Pleurotus ostreatus PLEOSDRAFT_1081187, Deuterolysin [A0A067P5M2]

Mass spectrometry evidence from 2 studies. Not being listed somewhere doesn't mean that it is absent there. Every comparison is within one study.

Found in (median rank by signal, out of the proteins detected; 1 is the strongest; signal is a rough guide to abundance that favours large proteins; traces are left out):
* cultured cells; rank 990 of 3500 (2 studies, 780 to 1200)

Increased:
* xylose only vs glucose only as carbon source, in Pleurotus ostreatus mycelium grown in submerged culture: 1.8-fold (n=2)

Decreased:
* 30% glucose/70% xylose vs glucose only as carbon source, in Pleurotus ostreatus mycelium grown in submerged culture: 1.6-fold (n=2)